H1FX (H1.10 linker histone), Bos taurus

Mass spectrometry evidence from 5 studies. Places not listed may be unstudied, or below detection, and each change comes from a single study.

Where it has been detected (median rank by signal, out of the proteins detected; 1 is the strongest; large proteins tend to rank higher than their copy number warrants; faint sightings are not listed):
* anterior pituitary [no. 270 of 3800 (1 study)]
* MDBK cells (Bos taurus with Caprine alphaherpesvirus 1) [no. 380 of 3100 (1 study)]
* MDBK cells [no. 430 of 3100 (1 study)]
* cumulus cells [no. 450 of 2100 (1 study)]
* testis [no. 940 of 4400 (1 study)]

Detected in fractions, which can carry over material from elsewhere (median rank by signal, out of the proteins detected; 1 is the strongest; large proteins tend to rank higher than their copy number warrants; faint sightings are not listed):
* heart, mitochondria [no. 560 of 3500 (1 study)]